Protein SON (Son) in Rattus norvegicus

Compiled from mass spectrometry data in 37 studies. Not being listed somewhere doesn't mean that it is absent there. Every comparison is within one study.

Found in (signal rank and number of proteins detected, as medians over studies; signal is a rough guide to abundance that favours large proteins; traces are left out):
* heart primordium  no. 530 of 7200 (1 study)
* R28 cells  no. 510 of 4200 (1 study)
* primitive heart tube  no. 700 of 7100 (1 study)
* INS-1 cells  no. 740 of 5000 (1 study)
* neurointermediate lobe of pituitary  no. 1200 of 7400 (2 studies, 1000 to 1300)
* atrial cardiomyocytes  no. 1000 of 4400 (1 study)
* NR8383 cells  no. 1400 of 6000 (1 study)
* cortical neurons  no. 1300 of 4700 (1 study)
* astrocytes  no. 1200 of 3700 (1 study)
* bone marrow mesenchymal stromal cells  no. 1800 of 7300 (1 study)
* thymus  no. 1300 of 3800 (1 study)
* cardiomyocytes  no. 1800 of 5500 (1 study)
* left atrium  no. 2000 of 5600 (1 study)
* skeletal muscle  no. 1600 of 3400 (1 study)
* right atrium  no. 2000 of 5700 (1 study)
* cerebellum molecular layer  no. 2000 of 5100 (1 study)
* lung  no. 2500 of 7600 (2 studies, 2000 to 3000)
* heart  no. 2400 of 6500 (2 studies, 2300 to 2500)
* left ventricle  no. 2200 of 5400 (1 study)
* RCS cells  no. 1800 of 3400 (1 study)
* INS-1E cells  no. 2600 of 6300 (2 studies, 1500 to 3700)
* hippocampus  no. 3000 of 8500 (2 studies, 2800 to 3300)
* prostate  no. 2100 of 3900 (1 study)
* PC12 cells  no. 2000 of 3600 (1 study)
* right ventricle  no. 2500 of 5300 (1 study)
* submandibular gland  no. 2400 of 4700 (1 study)
* liver  no. 2100 of 3600 (4 studies, 1300 to 2400)
* kidney tubules  no. 2700 of 5900 (1 study)
* glomerulus  no. 2800 of 6200 (1 study)
* kidney  no. 3100 of 7300 (3 studies, 2400 to 3300)
* nucleus accumbens  no. 2900 of 5900 (2 studies)
* spermatocytes  no. 2600 of 4300 (1 study)
* medial amygdala  no. 2600 of 4500 (1 study)
* cerebellar white matter  no. 2700 of 4900 (1 study)
* spermatids  no. 2600 of 4200 (1 study)
* Sertoli cells  no. 2900 of 4400 (1 study)

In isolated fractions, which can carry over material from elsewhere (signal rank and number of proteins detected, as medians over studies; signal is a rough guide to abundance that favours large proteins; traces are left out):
* cultured neuronal cells, culture medium  no. 720 of 2900 (1 study)
* INS-1E cells, nucleus  no. 1400 of 9300 (1 study)

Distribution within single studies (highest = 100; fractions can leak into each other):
* testis 100, skeletal muscle 71, lung 58, kidney 46
* fractions of INS-1E cells: nucleus 100, whole 19, membranes 7, cytoplasm 2

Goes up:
* primary cells from DMBA-induced mammary tumours of female Wistar rats, expanded in culture; 3D spheroid culture vs 2D monolayer culture: 1.8-fold (n=5)

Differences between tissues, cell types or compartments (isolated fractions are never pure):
* Rattus norvegicus INS-1E cells; cytoplasm vs total lysate: 12-fold lower (n=3)
* Rattus norvegicus INS-1E cells; membrane fraction vs total lysate: 3.4-fold lower (n=3)
* Rattus norvegicus INS-1E cells; nucleus vs total lysate: 5-fold higher (n=3)
* Rattus norvegicus; leg muscle vs kidney: 1.7-fold higher (n=4)
* Rattus norvegicus; testis vs kidney: 2.2-fold higher (n=4)